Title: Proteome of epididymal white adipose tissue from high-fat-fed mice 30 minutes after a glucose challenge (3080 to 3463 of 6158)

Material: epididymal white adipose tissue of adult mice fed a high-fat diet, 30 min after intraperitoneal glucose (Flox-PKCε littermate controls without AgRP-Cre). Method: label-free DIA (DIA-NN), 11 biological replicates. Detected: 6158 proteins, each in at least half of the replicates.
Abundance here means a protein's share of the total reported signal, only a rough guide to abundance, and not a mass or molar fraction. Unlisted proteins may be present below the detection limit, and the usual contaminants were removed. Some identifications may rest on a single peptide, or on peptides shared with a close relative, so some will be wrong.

Ptpn9 (Tyrosine-protein phosphatase non-receptor type 9): 28 ppm; Mapkapk3 (MAP kinase-activated protein kinase 3): 28 ppm; Snrpd1 (Small nuclear ribonucleoprotein Sm D1): 27 ppm; Sf3b6 (Splicing factor 3B subunit 6): 27 ppm; Akap13 (A-kinase anchor protein 13): 27 ppm; Dcaf7 (DDB1- and CUL4-associated factor 7): 27 ppm; Mup20 (Major urinary protein 20): 27 ppm; Ctdp1 (RNA polymerase II subunit A C-terminal domain phosphatase): 27 ppm; C2 (Complement C2): 27 ppm; Syvn1 (E3 ubiquitin-protein ligase synoviolin): 27 ppm.
Bcar3 (Breast cancer anti-estrogen resistance protein 3 homolog): 27 ppm; Tcea1 (Transcription elongation factor A protein 1): 27 ppm; Lsm2 (U6 snRNA-associated Sm-like protein LSm2): 27 ppm; Bnip1 (Vesicle transport protein SEC20): 27 ppm; Apoc4 (Apolipoprotein C-IV): 27 ppm; Map2k3 (Dual specificity mitogen-activated protein kinase kinase 3): 27 ppm; Elp4 (Elongator complex protein 4): 27 ppm; Lrba (Lipopolysaccharide-responsive and beige-like anchor protein): 27 ppm; Rp1 (Oxygen-regulated protein 1): 27 ppm, seen in 10 of 11; Gnl1 (Guanine nucleotide-binding protein-like 1): 27 ppm.
Nup98 (Nuclear pore complex protein Nup98-Nup96): 27 ppm; Ptp4a2 (Protein tyrosine phosphatase type IVA 2): 27 ppm; Lrrc57 (Leucine-rich repeat-containing protein 57): 27 ppm; Dctn4 (Dynactin subunit 4): 27 ppm; Gipc1 (PDZ domain-containing protein GIPC1): 27 ppm; Tmem126a (Transmembrane protein 126A): 27 ppm; Brox (BRO1 domain-containing protein BROX): 27 ppm; Commd9 (COMM domain-containing protein 9): 27 ppm; Rhob (Rho-related GTP-binding protein RhoB): 27 ppm; Uba3 (NEDD8-activating enzyme E1 catalytic subunit): 27 ppm.
Derl2 (Derlin-2): 27 ppm; Commd4 (COMM domain-containing protein 4): 27 ppm; Nos3 (Nitric oxide synthase 3): 27 ppm; Dlg3 (Disks large homolog 3): 27 ppm, seen in 10 of 11; Sec23b (Protein transport protein Sec23B): 27 ppm; Mgat1 (Alpha-1,3-mannosyl-glycoprotein 2-beta-N-acetylglucosaminyltransferase): 27 ppm; Mrpl13 (Large ribosomal subunit protein uL13m): 27 ppm; Sumf2 (Inactive C-alpha-formylglycine-generating enzyme 2): 27 ppm; Agrn (Agrin): 27 ppm; Ylpm1 (YLP motif-containing protein 1): 27 ppm.
Cul5 (Cullin-5): 27 ppm; Cpne2 (Copine-2): 27 ppm, seen in 10 of 11; Pid1 (PTB-containing, cubilin and LRP1-interacting protein): 27 ppm; Rap1a (Ras-related protein Rap-1A): 27 ppm, seen in 9 of 11; Stx16 (Syntaxin-16): 27 ppm; Mogat2 (2-acylglycerol O-acyltransferase 2): 27 ppm; Sec16a (Protein transport protein Sec16A): 27 ppm; Rgn (Regucalcin): 27 ppm, seen in 10 of 11; Rell1 (RELT-like protein 1): 27 ppm; Cnot1 (CCR4-NOT transcription complex subunit 1): 27 ppm.
Gtf2i (General transcription factor II-I): 27 ppm; Ppcs (Phosphopantothenate--cysteine ligase): 27 ppm; IgG1: 27 ppm; Pglyrp2 (N-acetylmuramoyl-L-alanine amidase): 27 ppm; Lbp (Lipopolysaccharide-binding protein): 27 ppm; Sun1 (SUN domain-containing protein 1): 26 ppm; Syne1 (Nesprin-1): 26 ppm; Acsl5 (Long-chain-fatty-acid--CoA ligase 5): 26 ppm; Plbd1 (Phospholipase B-like 1): 26 ppm; Ubqln2 (Ubiquilin-2): 26 ppm.
Ubxn4 (UBX domain-containing protein 4): 26 ppm; Fam177a1 (Protein FAM177A1): 26 ppm; Cnn2 (Calponin-2): 26 ppm; Ube3c (Ubiquitin-protein ligase E3C): 26 ppm; Rftn1 (Raftlin): 26 ppm; Pdcl (Phosducin-like protein): 26 ppm; Nfkb2 (Nuclear factor NF-kappa-B p100 subunit): 26 ppm; Tbxas1 (Thromboxane-A synthase): 26 ppm; Mcfd2 (Multiple coagulation factor deficiency protein 2 homolog): 26 ppm; Iglc2 (Ig lambda-2 chain C region): 26 ppm.
Exoc2 (Exocyst complex component 2): 26 ppm; Txndc9 (Thioredoxin domain-containing protein 9): 26 ppm; Cyb5d2 (Neuferricin): 26 ppm; Armc6 (Armadillo repeat-containing protein 6): 26 ppm; Ppif (Peptidyl-prolyl cis-trans isomerase F, mitochondrial): 26 ppm, seen in 9 of 11; Fndc3b (Fibronectin type III domain-containing protein 3B): 26 ppm; Mrap (Melanocortin-2 receptor accessory protein): 26 ppm; Nipsnap1 (Protein NipSnap homolog 1): 26 ppm; Hars2 (Histidine--tRNA ligase, mitochondrial): 26 ppm; Smchd1 (Structural maintenance of chromosomes flexible hinge domain-containing protein 1): 26 ppm.
Thoc6 (THO complex subunit 6 homolog): 26 ppm; Dbn1 (Drebrin): 26 ppm; Rhot1 (Mitochondrial Rho GTPase 1): 26 ppm; Kyat1 (Kynurenine--oxoglutarate transaminase 1): 26 ppm; Cd48 (CD48 antigen): 26 ppm; Aldh1a3 (Retinaldehyde dehydrogenase 3): 26 ppm; Tbck (TBC domain-containing protein kinase-like protein): 26 ppm, seen in 10 of 11; Vbp1 (Prefoldin subunit 3): 26 ppm; Ccdc134 (Coiled-coil domain-containing protein 134): 26 ppm; Mkrn2 (E3 ubiquitin-protein ligase makorin-2): 26 ppm.
Pmvk (Phosphomevalonate kinase): 26 ppm; Fam98a (Protein FAM98A): 26 ppm; Ube2o ((E3-independent) E2 ubiquitin-conjugating enzyme UBE2O): 26 ppm; Apobr (Apolipoprotein B receptor): 26 ppm; Uggt2: 26 ppm; Pik3ca (Phosphatidylinositol 4,5-bisphosphate 3-kinase catalytic subunit alpha isoform): 26 ppm; Golga2 (Golgin subfamily A member 2): 26 ppm; Mrps18b (Small ribosomal subunit protein mS40): 26 ppm; Nubp1 (Cytosolic Fe-S cluster assembly factor NUBP1): 26 ppm; Efr3a (Protein EFR3 homolog A): 26 ppm.
Man1a2 (Mannosyl-oligosaccharide 1,2-alpha-mannosidase IB): 26 ppm; Phlda3 (Pleckstrin homology-like domain family A member 3): 26 ppm; Parp10 (Protein mono-ADP-ribosyltransferase PARP10): 26 ppm; Adprm (Manganese-dependent ADP-ribose/CDP-alcohol diphosphatase): 26 ppm; Nucks1 (Nuclear ubiquitous casein and cyclin-dependent kinase substrate 1): 26 ppm; Gadd45gip1 (Large ribosomal subunit protein mL64): 26 ppm; Urm1 (Ubiquitin-related modifier 1): 26 ppm; Nup88 (Nuclear pore complex protein Nup88): 26 ppm; Ripk1 (Receptor-interacting serine/threonine-protein kinase 1): 26 ppm; Mrpl58 (Large ribosomal subunit protein mL62): 26 ppm.
Ap5s1 (AP-5 complex subunit sigma-1): 26 ppm; Ythdf3 (YTH domain-containing family protein 3): 26 ppm; Atp2a3 (Sarcoplasmic/endoplasmic reticulum calcium ATPase 3): 26 ppm; Rnf213 (E3 ubiquitin-protein ligase RNF213): 26 ppm; Ranbp3 (Ran-binding protein 3): 26 ppm; Rad21 (Double-strand-break repair protein rad21 homolog): 26 ppm; Dhx32 (Putative pre-mRNA-splicing factor ATP-dependent RNA helicase DHX32): 26 ppm; Timm9 (Mitochondrial import inner membrane translocase subunit Tim9): 25 ppm; Pdlim4 (PDZ and LIM domain protein 4): 25 ppm; Strn4 (Striatin-4): 25 ppm.
Rgs10 (Regulator of G-protein signaling 10): 25 ppm; Ppp1r2 (Protein phosphatase inhibitor 2): 25 ppm; Tmem201 (Transmembrane protein 201): 25 ppm; Echdc2 (Enoyl-CoA hydratase domain-containing protein 2, mitochondrial): 25 ppm; Bloc1s4 (Biogenesis of lysosome-related organelles complex 1 subunit 4): 25 ppm; Tecpr1 (Tectonin beta-propeller repeat-containing protein 1): 25 ppm; Inpp5a (Inositol polyphosphate-5-phosphatase A): 25 ppm; Ggps1 (Geranylgeranyl pyrophosphate synthase): 25 ppm; Srp19 (Signal recognition particle 19 kDa protein): 25 ppm; Mlycd (Malonyl-CoA decarboxylase, mitochondrial): 25 ppm.
Bax (Apoptosis regulator BAX): 25 ppm; Dock7 (Dedicator of cytokinesis protein 7): 25 ppm; Arid1a (AT-rich interactive domain-containing protein 1A): 25 ppm; Tfrc (Transferrin receptor protein 1): 25 ppm; Pomgnt2 (Protein O-linked-mannose beta-1,4-N-acetylglucosaminyltransferase 2): 25 ppm; Lrrn4 (Leucine-rich repeat neuronal protein 4): 25 ppm; Yes1 (Tyrosine-protein kinase Yes): 25 ppm; Mpp7 (MAGUK p55 subfamily member 7): 25 ppm; Ncor2 (Nuclear receptor corepressor 2): 25 ppm; Nup133 (Nuclear pore complex protein Nup133): 25 ppm.
Tra2a (Transformer-2 protein homolog alpha): 25 ppm; Ate1 (Arginyl-tRNA--protein transferase 1): 25 ppm; Adam17 (Disintegrin and metalloproteinase domain-containing protein 17): 25 ppm; Cbx1 (Chromobox protein homolog 1): 25 ppm; Wdr13 (WD repeat-containing protein 13): 25 ppm; Dennd10 (DENN domain-containing protein 10): 25 ppm; Exoc8 (Exocyst complex component 8): 25 ppm; Rps6kb1 (Ribosomal protein S6 kinase beta-1): 25 ppm; Ado (2-aminoethanethiol dioxygenase): 25 ppm; Gulp1 (PTB domain-containing engulfment adapter protein 1): 25 ppm.
Slc12a4 (Solute carrier family 12 member 4): 25 ppm; Pnkp (Bifunctional polynucleotide phosphatase/kinase): 25 ppm; Nbas: 25 ppm; Hmgn5 (High mobility group nucleosome-binding domain-containing protein 5): 25 ppm; Scrn3 (Secernin-3): 25 ppm; Gnb4 (Guanine nucleotide-binding protein subunit beta-4): 25 ppm; Hax1 (HCLS1-associated protein X-1): 25 ppm; Eno3 (Beta-enolase): 25 ppm, seen in 10 of 11; Mroh1 (Maestro heat-like repeat-containing protein family member 1): 25 ppm; Qsox2 (Sulfhydryl oxidase 2): 25 ppm.
Pex16 (Peroxisomal membrane protein PEX16): 25 ppm; Eef1akmt1 (EEF1A lysine methyltransferase 1): 25 ppm; Pik3r1 (Phosphatidylinositol 3-kinase regulatory subunit alpha): 25 ppm; Jagn1 (Protein jagunal homolog 1): 25 ppm; Retreg3 (Reticulophagy regulator 3): 25 ppm; Epb42 (Protein 4.2): 25 ppm; Rhod (Rho-related GTP-binding protein RhoD): 25 ppm, seen in 9 of 11; Trappc2l (Trafficking protein particle complex subunit 2-like protein): 25 ppm; Prpf31 (U4/U6 small nuclear ribonucleoprotein Prp31): 25 ppm; Sf3a3 (Splicing factor 3A subunit 3): 25 ppm.
Znfx1 (NFX1-type zinc finger-containing protein 1): 25 ppm; Cdk5 (Cyclin-dependent kinase 5): 25 ppm; Hgsnat (Heparan-alpha-glucosaminide N-acetyltransferase): 25 ppm; Myl4 (Myosin light chain 4): 25 ppm, seen in 8 of 11; Cdk16 (Cyclin-dependent kinase 16): 25 ppm; Dgkz (Diacylglycerol kinase zeta): 25 ppm; Commd6 (COMM domain-containing protein 6): 25 ppm; Arhgap31 (Rho GTPase-activating protein 31): 25 ppm; Wbp11 (WW domain-binding protein 11): 25 ppm; Ctcf (Transcriptional repressor CTCF): 25 ppm.
Puf60 (Poly(U)-binding-splicing factor PUF60): 25 ppm; Cyp27a1 (Sterol 26-hydroxylase, mitochondrial): 25 ppm; Xxylt1 (Xyloside xylosyltransferase 1): 25 ppm; Mrpl43 (Large ribosomal subunit protein mL43): 25 ppm; Wfs1 (Wolframin): 25 ppm; Usp7 (Ubiquitin carboxyl-terminal hydrolase 7): 24 ppm; Sc5d (Lathosterol oxidase): 24 ppm; Pik3r4 (Phosphoinositide 3-kinase regulatory subunit 4): 24 ppm; Dus3l (tRNA-dihydrouridine(47) synthase [NAD(P)(+)]-like): 24 ppm; B3gat3 (Galactosylgalactosylxylosylprotein 3-beta-glucuronosyltransferase 3): 24 ppm.
Fahd2a (Oxaloacetate tautomerase Fahd2a, mitochondrial): 24 ppm, seen in 10 of 11; Glyr1 (Cytokine-like nuclear factor N-PAC): 24 ppm; Wls (Protein wntless homolog): 24 ppm, seen in 10 of 11; Ppp1r8 (Nuclear inhibitor of protein phosphatase 1): 24 ppm; Bhmt (Betaine--homocysteine S-methyltransferase 1): 24 ppm, seen in 10 of 11; Hspa2 (Heat shock-related 70 kDa protein 2): 24 ppm; Rbks (Ribokinase): 24 ppm, seen in 10 of 11; Nsun2 (RNA cytosine C(5)-methyltransferase NSUN2): 24 ppm; Epn1 (Epsin-1): 24 ppm; Srd5a3 (Polyprenal reductase): 24 ppm.
Nfib (Nuclear factor 1 B-type): 24 ppm; Prrc2a (Protein PRRC2A): 24 ppm; Mta2 (Metastasis-associated protein MTA2): 24 ppm; Dut (Deoxyuridine 5'-triphosphate nucleotidohydrolase): 24 ppm, seen in 10 of 11; Plekhf1 (Pleckstrin homology domain-containing family F member 1): 24 ppm, seen in 10 of 11; Synj1 (Synaptojanin-1): 24 ppm; Parp1 (Poly [ADP-ribose] polymerase 1): 24 ppm; Synm (Synemin): 24 ppm; Ngly1 (Peptide-N(4)-(N-acetyl-beta-glucosaminyl)asparagine amidase): 24 ppm; Myef2 (Myelin expression factor 2): 24 ppm.
Igfbp7 (Insulin-like growth factor-binding protein 7): 24 ppm; Vps36 (Vacuolar protein-sorting-associated protein 36): 24 ppm; Enah (Protein enabled homolog): 24 ppm; Fabp1 (Fatty acid-binding protein, liver): 24 ppm; Bzw2: 24 ppm; Bet1 (BET1 homolog): 24 ppm; Mgst3 (Glutathione S-transferase 3, mitochondrial): 24 ppm; Nup155 (Nuclear pore complex protein Nup155): 24 ppm; Nrm (Nurim): 24 ppm; Rnf121 (E3 ubiquitin ligase Rnf121): 24 ppm.
Mtmr10 (Myotubularin-related protein 10): 24 ppm; Tcof1 (Treacle protein): 24 ppm; Ccdc9 (Coiled-coil domain-containing protein 9): 24 ppm; Mical1 ([F-actin]-monooxygenase MICAL1): 24 ppm; Fadd (FAS-associated death domain protein): 24 ppm; Bcas2 (Pre-mRNA-splicing factor SPF27): 24 ppm; Nmi (N-myc-interactor): 24 ppm; Cnp (2',3'-cyclic-nucleotide 3'-phosphodiesterase): 24 ppm; Entpd5 (Ectonucleoside triphosphate diphosphohydrolase 5): 24 ppm; Cnnm3 (Metal transporter CNNM3): 24 ppm.
Wdr91 (WD repeat-containing protein 91): 24 ppm; Podxl (Podocalyxin): 24 ppm; Afap1l2 (Actin filament-associated protein 1-like 2): 24 ppm, seen in 9 of 11; Rbm8a (RNA-binding protein 8A): 24 ppm; Dhrs3 (Short-chain dehydrogenase/reductase 3): 24 ppm; Pdp2 ([Pyruvate dehydrogenase [acetyl-transferring]]-phosphatase 2, mitochondrial): 24 ppm; Dennd4b (DENN domain-containing protein 4B): 24 ppm, seen in 10 of 11; C1qa (Complement C1q subcomponent subunit A): 24 ppm; Usp24 (Ubiquitin carboxyl-terminal hydrolase 24): 24 ppm; Scn7a (Sodium channel protein type 7 subunit alpha): 24 ppm.
Tax1bp1 (Tax1-binding protein 1 homolog): 24 ppm; Jup (Junction plakoglobin): 24 ppm; Mia2 (Melanoma inhibitory activity protein 2): 24 ppm; Mcat (Malonyl-CoA-acyl carrier protein transacylase, mitochondrial): 24 ppm; Pfkfb3: 24 ppm; Il1rn (Interleukin-1 receptor antagonist protein): 24 ppm, seen in 10 of 11; Decr2 (Peroxisomal 2,4-dienoyl-CoA reductase [(3E)-enoyl-CoA-producing]): 24 ppm; Dnajc7 (DnaJ homolog subfamily C member 7): 24 ppm; Vav1 (Proto-oncogene vav): 24 ppm; Myo9b (Unconventional myosin-IXb): 24 ppm.
Dera (Deoxyribose-phosphate aldolase): 24 ppm; Arl2 (ADP-ribosylation factor-like protein 2): 24 ppm; Synj2bp (Synaptojanin-2-binding protein): 24 ppm, seen in 9 of 11; Cog7 (Conserved oligomeric Golgi complex subunit 7): 24 ppm; Arfgef2 (Brefeldin A-inhibited guanine nucleotide-exchange protein 2): 23 ppm; Adamtsl5: 23 ppm, seen in 9 of 11; Pcm1 (Pericentriolar material 1 protein): 23 ppm; Washc5 (WASH complex subunit 5): 23 ppm; Arg1 (Arginase-1): 23 ppm; Mycbp2 (E3 ubiquitin-protein ligase MYCBP2): 23 ppm.
Smim15 (Small integral membrane protein 15): 23 ppm, seen in 8 of 11; Stx6 (Syntaxin-6): 23 ppm; Ube2g1 (Ubiquitin-conjugating enzyme E2 G1): 23 ppm; Elmo1 (Engulfment and cell motility protein 1): 23 ppm; Unc93b1 (Protein unc-93 homolog B1): 23 ppm; Rps6ka1 (Ribosomal protein S6 kinase alpha-1): 23 ppm; Kyat3 (Kynurenine--oxoglutarate transaminase 3): 23 ppm; Babam2 (BRISC and BRCA1-A complex member 2): 23 ppm; Nrg2 (Pro-neuregulin-2, membrane-bound isoform): 23 ppm, seen in 9 of 11; H2-B2: 23 ppm.
Vamp3 (Vesicle-associated membrane protein 3): 23 ppm; Stam (Signal transducing adapter molecule 1): 23 ppm; Dennd4c (DENN domain-containing protein 4C): 23 ppm; Elp3 (Elongator complex protein 3): 23 ppm; Scarb1 (Scavenger receptor class B member 1): 23 ppm; Thbd (Thrombomodulin): 23 ppm; Pgghg (Protein-glucosylgalactosylhydroxylysine glucosidase): 23 ppm; Pdk4 ([Pyruvate dehydrogenase (acetyl-transferring)] kinase isozyme 4, mitochondrial): 23 ppm, seen in 10 of 11; Eps8l2 (Epidermal growth factor receptor kinase substrate 8-like protein 2): 23 ppm; Use1 (Vesicle transport protein USE1): 23 ppm.
Arhgef6 (Rho guanine nucleotide exchange factor 6): 23 ppm; Hspa14 (Heat shock 70 kDa protein 14): 23 ppm; Prpsap2 (Phosphoribosyl pyrophosphate synthase-associated protein 2): 23 ppm; Pecr (Peroxisomal trans-2-enoyl-CoA reductase): 23 ppm; Aida (Axin interactor, dorsalization-associated protein): 23 ppm; Fxn (Frataxin, mitochondrial): 23 ppm; Nhlrc3 (NHL repeat-containing protein 3): 23 ppm; Dcxr (L-xylulose reductase): 23 ppm; Taco1 (Translational activator of cytochrome c oxidase 1): 23 ppm; Slc25a22 (Mitochondrial glutamate carrier 1): 23 ppm.
Ccdc80 (Coiled-coil domain-containing protein 80): 23 ppm; Gas7 (Growth arrest-specific protein 7): 23 ppm; Tomm5 (Mitochondrial import receptor subunit TOM5 homolog): 23 ppm; Nop10 (H/ACA ribonucleoprotein complex subunit 3): 23 ppm, seen in 9 of 11; Mon2 (Protein MON2 homolog): 23 ppm; Alkbh3 (Alpha-ketoglutarate-dependent dioxygenase alkB homolog 3): 23 ppm; Vps52 (Vacuolar protein sorting-associated protein 52 homolog): 23 ppm; Slc27a4 (Long-chain fatty acid transport protein 4): 23 ppm; Bag1 (BAG family molecular chaperone regulator 1): 23 ppm; Mrpl45 (Large ribosomal subunit protein mL45): 23 ppm, seen in 10 of 11.
Usp4 (Ubiquitin carboxyl-terminal hydrolase 4): 23 ppm; Smad5 (Mothers against decapentaplegic homolog 5): 23 ppm; Rabggta (Geranylgeranyl transferase type-2 subunit alpha): 23 ppm; Slc30a1 (Proton-coupled zinc antiporter SLC30A1): 23 ppm; Clec7a (C-type lectin domain family 7 member A): 23 ppm; Tax1bp3 (Tax1-binding protein 3): 23 ppm; Dxo (Decapping and exoribonuclease protein): 23 ppm; Mcrip1 (Mapk-regulated corepressor-interacting protein 1): 23 ppm; Fas (Tumor necrosis factor receptor superfamily member 6): 23 ppm; Pi4kb (Phosphatidylinositol 4-kinase beta): 23 ppm.
Cab39l (Calcium-binding protein 39-like): 23 ppm; Ssh3 (Protein phosphatase Slingshot homolog 3): 22 ppm; Cfap36 (Cilia- and flagella-associated protein 36): 22 ppm; Xrcc1 (DNA repair protein XRCC1): 22 ppm; Dolpp1 (Dolichyldiphosphatase 1): 22 ppm; Smdt1 (Essential MCU regulator, mitochondrial): 22 ppm; Cpox (Oxygen-dependent coproporphyrinogen-III oxidase, mitochondrial): 22 ppm; Atp6v0d2 (V-type proton ATPase subunit d 2): 22 ppm, seen in 9 of 11; Bsdc1 (BSD domain-containing protein 1): 22 ppm; Pigk (GPI-anchor transamidase): 22 ppm.
Napsa (Napsin-A): 22 ppm; Ascc1 (Activating signal cointegrator 1 complex subunit 1): 22 ppm; Cnrip1 (CB1 cannabinoid receptor-interacting protein 1): 22 ppm; Pbx1 (Pre-B-cell leukemia transcription factor 1): 22 ppm, seen in 9 of 11; Rabgef1 (Rab5 GDP/GTP exchange factor): 22 ppm; Mnda: 22 ppm; Coa3 (Cytochrome c oxidase assembly factor 3 homolog, mitochondrial): 22 ppm; Dab2ip (Disabled homolog 2-interacting protein): 22 ppm; Ccs (Copper chaperone for superoxide dismutase): 22 ppm; Chid1 (Chitinase domain-containing protein 1): 22 ppm.
Trmt61a (tRNA (adenine(58)-N(1))-methyltransferase catalytic subunit TRMT61A): 22 ppm; Ralgapb (Ral GTPase-activating protein subunit beta): 22 ppm; Blnk (B-cell linker protein): 22 ppm, seen in 9 of 11; Supt5h (Transcription elongation factor SPT5): 22 ppm; 1810030O07Rik: 22 ppm; Rpl13a (Large ribosomal subunit protein uL13): 22 ppm, seen in 10 of 11; Lmf1 (Lipase maturation factor 1): 22 ppm; Ubxn7 (UBX domain-containing protein 7): 22 ppm; Prune1 (Exopolyphosphatase PRUNE1): 22 ppm; Iglv1: 22 ppm.
Tmod1 (Tropomodulin-1): 22 ppm, seen in 10 of 11; Galnt1 (Polypeptide N-acetylgalactosaminyltransferase 1): 22 ppm, seen in 9 of 11; Nckap1l (Nck-associated protein 1-like): 22 ppm; Tep1 (Telomerase protein component 1): 22 ppm; Eif2b5 (Translation initiation factor eIF2B subunit epsilon): 22 ppm; Enpp2 (Autotaxin): 22 ppm; Plekhf2 (Pleckstrin homology domain-containing family F member 2): 22 ppm; Brcc3 (Lys-63-specific deubiquitinase BRCC36): 22 ppm; Clpx (ATP-dependent clpX-like chaperone, mitochondrial): 22 ppm; Amfr (E3 ubiquitin-protein ligase AMFR): 22 ppm.
Vps35l (VPS35 endosomal protein-sorting factor-like): 22 ppm; Trappc11 (Trafficking protein particle complex subunit 11): 22 ppm; Tnpo3 (Transportin-3): 22 ppm; Fam98c: 22 ppm; Nectin2 (Nectin-2): 22 ppm; Tradd (Tumor necrosis factor receptor type 1-associated DEATH domain protein): 22 ppm; Fut11 (GDP-fucose protein O-fucosyltransferase 4): 22 ppm; Tapbpl (Tapasin-related protein): 22 ppm; Fam234a (Protein FAM234A): 22 ppm; Atp6ap1 (V-type proton ATPase subunit S1): 22 ppm.
Fbxo7 (F-box only protein 7): 22 ppm, seen in 9 of 11; Msi2 (RNA-binding protein Musashi homolog 2): 22 ppm; Ppip5k2 (Inositol hexakisphosphate and diphosphoinositol-pentakisphosphate kinase 2): 22 ppm, seen in 10 of 11; Rabepk (Rab9 effector protein with kelch motifs): 22 ppm; Mbnl2 (Muscleblind-like protein 2): 22 ppm; Nae1 (NEDD8-activating enzyme E1 regulatory subunit): 22 ppm; Atp6ap2 (Renin receptor): 22 ppm; Sms (Spermine synthase): 22 ppm; Irf2bp2 (Interferon regulatory factor 2-binding protein 2): 22 ppm; Map7 (Ensconsin): 22 ppm.
Akr1c6 (Estradiol 17 beta-dehydrogenase 5): 22 ppm; Med28 (Mediator of RNA polymerase II transcription subunit 28): 22 ppm; Ncbp1 (Nuclear cap-binding protein subunit 1): 22 ppm; Tkfc (Triokinase/FMN cyclase): 22 ppm; Strbp (Spermatid perinuclear RNA-binding protein): 22 ppm, seen in 10 of 11; Nat2 (Arylamine N-acetyltransferase 2): 22 ppm; Nub1 (NEDD8 ultimate buster 1): 22 ppm; Tfam (Transcription factor A, mitochondrial): 22 ppm; Srsf11: 22 ppm; Stk38 (Serine/threonine-protein kinase 38): 22 ppm.
Pik3c3 (Phosphatidylinositol 3-kinase catalytic subunit type 3): 22 ppm; Ciao2a (Cytosolic iron-sulfur assembly component 2A): 22 ppm; Mapre3 (Microtubule-associated protein RP/EB family member 3): 22 ppm; Abcc1 (Multidrug resistance-associated protein 1): 22 ppm.